**Os07g0539900 – Os07g0539900 protein in Oryza sativa**

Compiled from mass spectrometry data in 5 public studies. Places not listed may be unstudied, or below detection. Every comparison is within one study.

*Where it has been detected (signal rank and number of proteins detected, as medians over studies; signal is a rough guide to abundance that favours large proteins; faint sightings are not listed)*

* seedling | no. 580 of 4200 (1 study)
* leaf | no. 1600 of 7500 (3 studies, 570 to 4000)
* shoot (Oryza sativa with Rhizoctonia solani) | no. 2800 of 4300 (1 study)

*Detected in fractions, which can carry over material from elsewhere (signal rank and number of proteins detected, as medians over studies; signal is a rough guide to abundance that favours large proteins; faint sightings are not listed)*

* shoot, extracellular vesicles (Oryza sativa with Rhizoctonia solani) | no. 210 of 3300 (1 study)
* shoot, extracellular vesicles | no. 330 of 3900 (1 study)